Danio rerio exosc8 – Exosome complex component RRP43 [Q6DRN4]

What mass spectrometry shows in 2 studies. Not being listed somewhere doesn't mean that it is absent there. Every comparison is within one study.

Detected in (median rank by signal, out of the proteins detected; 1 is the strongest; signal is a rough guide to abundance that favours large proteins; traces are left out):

- PAC2 cells — rank 3200 of 6400 (1 study)
- larva — rank 3900 of 6000 (1 study)

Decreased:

- day 28 (late stationary phase) vs day 4 (early exponential phase), in zebrafish PAC2 embryonic cell line cultured cells: 2.3-fold (n=3)